# Zfpm1 Zinc finger protein ZFPM1, Mus musculus

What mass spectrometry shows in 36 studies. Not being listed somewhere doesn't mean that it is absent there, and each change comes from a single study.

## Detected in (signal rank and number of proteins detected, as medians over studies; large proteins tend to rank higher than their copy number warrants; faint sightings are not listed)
  Ba/F3 cells; #1800 of 5300 (2 studies, 1500 to 2000)
  preMegE bone marrow progenitors; #1600 of 4200 (1 study)
  preCFU-E bone marrow progenitors; #2100 of 4400 (1 study)
  CD8+ T cells; #3400 of 7300 (2 studies, 1400 to 5500)
  activated CD4+ T cells; #2800 of 4800 (1 study)
  CD4+ T cells; #3700 of 7200 (4 studies, 3500 to 5300)
  bone marrow; #4100 of 7600 (2 studies, 3500 to 4700)
  lymph node T cells; #3900 of 7000 (1 study)
  liver; #3900 of 6700 (2 studies, 3100 to 4700)
  stomach; #4200 of 7700 (1 study)
  blood progenitor cells; #4400 of 8300 (1 study)
  T cells; #4000 of 6800 (2 studies, 3700 to 4300)
  activated splenocytes; #3400 of 5000 (1 study)
  Neuro-2a cells; #4300 of 7200 (2 studies, 3400 to 5100)
  intestine; #3900 of 6000 (2 studies, 2700 to 5100)
  B cells; #4500 of 7500 (1 study)
  pancreatic cancer cells; #4700 of 7100 (1 study)
  jejunum; #5000 of 7600 (2 studies, 3300 to 6600)
  lung; #6700 of 9700 (1 study)

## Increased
  primary B cells from mouse lymph nodes; activated vs naive: quantified only in Activated control (n=3)
  primary CD4+ T cells from mice transduced with a Foxk1 vector vs primary CD4+ T cells from mice transduced with an empty vector; FOXK1 overexpression vs empty vector, both activated with CD3/CD28 for 48 h: 1.5x (n=4)
  CD8+ T cells from wild-type mice; CD3/CD28 stimulation for 48 h vs not stimulated, Foxk1 knockout: 2.1x (n=4)

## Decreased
  primary B cells from mouse lymph nodes; MYCi361 vs untreated, both activated: 2.3x (n=3)
  FACS-sorted blood progenitor cells from mice; GATA-2 -77 enhancer mutant vs wild type: 2.5x (n=3)
  tibial bone marrow of adult male C57BL/6JCrl mice; adenine-induced chronic kidney disease vs control diet, both vehicle-treated: 1.5x (n=5)
  in vitro activated cytotoxic T lymphocytes from mouse, maintained in IL-2; Usp30 knockout vs wild type, both restimulated with anti-CD3 for 4.5 h plus cycloheximide: 2.1x (n=4)
  mouse embryonic fibroblast (MEF) cells; osmotic stress (sucrose 450 mosm/L, 24 h) vs control medium, both mock transfected: quantified only in mock control (n=5)
  mouse embryonic fibroblast (MEF) cells; osmotic stress (sucrose 450 mosm/L, 24 h) vs control medium, both Bpgm knockdown: quantified only in siBPGM control (n=5)
  spleen of C57BL/6J mice; 4 weeks vs 1 week of age: 1.7x (n=10)
  in vitro polarised CD4+ T cells from spleen and lymph nodes of mice; pathogenic Th2 (TSLP + anti-GITR) vs classical Th2 polarisation, in HDAC1 knockout cells: 1.6x (n=4)

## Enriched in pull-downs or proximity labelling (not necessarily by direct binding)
  anti-HA pull-downs from mouse B3 pre-B cells; HA-IKZF1 wild-type pull-down vs control cells pull-down: 41x (n=3)

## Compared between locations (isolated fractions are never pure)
  Mus musculus; GFP-positive interneurons vs GFP-negative cells, both sham: 2.4x lower (n=6)
  Mus musculus; preCFU-E vs preMegE, both wild type: 1.7x lower (n=3)

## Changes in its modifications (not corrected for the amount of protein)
  S286 phosphorylation (O35615): mouse Ba/F3 pro-B cells expressing JAK2; EPO vs untreated, wild-type JAK2: 2.1x lower (n=4)
  S286 phosphorylation (O35615): hippocampus of adult male C57BL/6N mice; pilocarpine-induced status epilepticus vs mock treatment, both 4 h after, diazepam given to both: 1.5x lower (n=4)
  S289 phosphorylation (O35615): mouse Ba/F3 pro-B cells expressing JAK2; JAK2 V617F vs wild-type JAK2, both untreated: quantified only in WT untreated (n=4)
  S289 phosphorylation (O35615): mouse Ba/F3 pro-B cells expressing JAK2; EPO vs untreated, wild-type JAK2: quantified only in WT untreated (n=4)
  S31 phosphorylation (O35615): mouse Ba/F3 pro-B cells expressing JAK2; JAK2 V617F vs wild-type JAK2, both untreated: 4.5x lower (n=4)
  S31 phosphorylation (O35615): mouse Ba/F3 pro-B cells expressing JAK2 V617F; Ybx1 shRNA knockdown vs non-targeting shRNA: 3.3x lower (n=4)
  S397 phosphorylation (O35615): mouse Ba/F3 pro-B cells expressing JAK2; EPO vs untreated, wild-type JAK2: 3.1x higher (n=4)
  S397 phosphorylation (O35615): mouse Ba/F3 pro-B cells expressing JAK2; ruxolitinib and EPO vs EPO alone, wild-type JAK2: 3x lower (n=4)
  S397 phosphorylation (O35615): mouse Ba/F3 pro-B cells expressing JAK2 V617F; Ybx1 shRNA knockdown vs non-targeting shRNA: 1.9x lower (n=4)
  S497 phosphorylation (O35615): mouse Ba/F3 pro-B cells expressing JAK2; JAK2 V617F vs wild-type JAK2, both untreated: 1.8x higher (n=4)
  S500 phosphorylation (O35615): mouse Ba/F3 pro-B cells expressing JAK2; JAK2 V617F vs wild-type JAK2, both untreated: 1.9x higher (n=4)
  S500 phosphorylation (O35615): mouse Ba/F3 pro-B cells expressing JAK2; ruxolitinib and EPO vs EPO alone, wild-type JAK2: 1.9x lower (n=4)
  S651 phosphorylation (O35615): ULK1/ULK2 double knockout mouse embryonic fibroblasts; HBSS starvation (1 h) vs fed DMEM, in ULK1-re-expressing cells: 1.6x lower (n=5)
  S662 phosphorylation (O35615): mouse Ba/F3 pro-B cells expressing JAK2; JAK2 V617F vs wild-type JAK2, both untreated: 1.6x higher (n=4)
  S662 phosphorylation (O35615): mouse Ba/F3 pro-B cells expressing JAK2; EPO vs untreated, wild-type JAK2: 1.6x lower (n=4)
  S662 phosphorylation (O35615): mouse Ba/F3 pro-B cells expressing JAK2; ruxolitinib and EPO vs EPO alone, wild-type JAK2: 1.5x higher (n=4)
  S681 phosphorylation (O35615): ULK1/ULK2 double knockout mouse embryonic fibroblasts; HBSS starvation (1 h) vs fed DMEM, in ULK1-re-expressing cells: 1.6x lower (n=5)
  S681 phosphorylation (O35615): hippocampus of adult male C57BL/6N mice; pilocarpine-induced status epilepticus vs mock treatment, both 24 h after, diazepam given to both: 1.3x lower (n=4)
  S684 phosphorylation (O35615): mouse Ba/F3 cells expressing FLT3-ITD with the insertion in the juxtamembrane domain; quizartinib (24 h) vs untreated: 2.2x higher (n=4)
  S793 phosphorylation (O35615): mouse Ba/F3 pro-B cells expressing JAK2 V617F; Ybx1 shRNA knockdown vs non-targeting shRNA: 1.6x higher (n=4)
  S803 phosphorylation (O35615): mouse Ba/F3 pro-B cells expressing JAK2; ruxolitinib and EPO vs EPO alone, wild-type JAK2: 2.5x higher (n=4)
  S803 phosphorylation (O35615): mouse Ba/F3 cells expressing FLT3-ITD with the insertion in the juxtamembrane domain; quizartinib (1.5 h) vs untreated: 1.9x higher (n=4)
  S803 phosphorylation (O35615): mouse Ba/F3 cells expressing FLT3-ITD with the insertion in the juxtamembrane domain; quizartinib (24 h) vs untreated: 1.8x higher (n=4)
  S805 phosphorylation (O35615): mouse Ba/F3 pro-B cells expressing JAK2; EPO vs untreated, wild-type JAK2: 2.3x lower (n=4)
  S805 phosphorylation (O35615): mouse Ba/F3 pro-B cells expressing JAK2; ruxolitinib and EPO vs EPO alone, wild-type JAK2: 2.8x higher (n=4)
  S805 phosphorylation (O35615): mouse Ba/F3 cells expressing FLT3-ITD with the insertion in the juxtamembrane domain; quizartinib (24 h) vs untreated: 3.5x higher (n=4)
  S901 phosphorylation (O35615): mouse Ba/F3 pro-B cells expressing JAK2; JAK2 V617F vs wild-type JAK2, both untreated: 1.8x lower (n=4)
  S927 phosphorylation (O35615): mouse Ba/F3 pro-B cells expressing JAK2 V617F; Ybx1 shRNA knockdown vs non-targeting shRNA: 1.7x higher (n=4)
  T495 phosphorylation (O35615): mouse Ba/F3 pro-B cells expressing JAK2; JAK2 V617F vs wild-type JAK2, both untreated: 1.9x higher (n=4)
  T666 phosphorylation (O35615): mouse Ba/F3 pro-B cells expressing JAK2; EPO vs untreated, wild-type JAK2: 4.3x lower (n=4)
  T666 phosphorylation (O35615): mouse Ba/F3 pro-B cells expressing JAK2; ruxolitinib and EPO vs EPO alone, wild-type JAK2: 3x higher (n=4)
  T908 phosphorylation (O35615): mouse Ba/F3 pro-B cells expressing JAK2; JAK2 V617F vs wild-type JAK2, both untreated: 1.5x higher (n=4)
  T908 phosphorylation (O35615): mouse Ba/F3 pro-B cells expressing JAK2; ruxolitinib and EPO vs EPO alone, wild-type JAK2: 2.2x lower (n=4)
  T944 phosphorylation (O35615): mouse Ba/F3 pro-B cells expressing JAK2; ruxolitinib and EPO vs EPO alone, wild-type JAK2: 1.6x lower (n=4)
  T944 phosphorylation (O35615): mouse Ba/F3 cells expressing FLT3-ITD with the insertion in the juxtamembrane domain; quizartinib (24 h) vs untreated: 2.6x lower (n=4)